ispG, 4-hydroxy-3-methylbut-2-en-1-yl diphosphate synthase (flavodoxin), Akkermansia muciniphila

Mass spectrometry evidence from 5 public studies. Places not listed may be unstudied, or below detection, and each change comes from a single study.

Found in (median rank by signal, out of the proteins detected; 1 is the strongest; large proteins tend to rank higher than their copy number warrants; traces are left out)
cultured cells  #620 of 1500 (3 studies, 330 to 1100)
feces (Mus musculus with Bacteroides caecimuris with Akkermansia muciniphila)  #2600 of 3900 (1 study)

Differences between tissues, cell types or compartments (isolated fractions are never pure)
extracellular vesicles vs EV-free supernatant [secreted fractions of Akkermansia muciniphila culture medium]: 47-fold lower (n=3)